== XP_020927281.1, programmed cell death 6-interacting protein isoform X2 in Sus scrofa ==

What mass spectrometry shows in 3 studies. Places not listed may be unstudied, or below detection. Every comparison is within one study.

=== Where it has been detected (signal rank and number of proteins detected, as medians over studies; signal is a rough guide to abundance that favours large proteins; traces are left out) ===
• muscle satellite cells  rank 680 of 2700 (1 study)
• skeletal muscle  rank 570 of 1800 (2 studies, 550 to 590)
• triceps brachii muscle  rank 440 of 950 (1 study)
• heart  rank 620 of 1700 (1 study)
• skeletal muscle (thigh)  rank 650 of 1700 (1 study)
• skeletal muscle (upper arm)  rank 690 of 1600 (1 study)
• biceps femoris muscle  rank 560 of 910 (1 study)

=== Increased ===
• skeletal muscle of domestic pigs | DMD exon 52 deletion vs wild type, 4 months old | 2.2× (n=4)